**Uncharacterized protein (Tb927.1.2970) in Trypanosoma brucei**

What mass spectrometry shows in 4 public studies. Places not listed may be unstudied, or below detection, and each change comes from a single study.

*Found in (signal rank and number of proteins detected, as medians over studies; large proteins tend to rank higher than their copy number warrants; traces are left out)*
  bloodstream-form parasites (Trypanosoma brucei brucei with Mus musculus)	#2100 of 5300 (1 study)
  cultured cells	#1900 of 3600 (2 studies, 1700 to 2100)
  bloodstream form	#2500 of 3900 (1 study)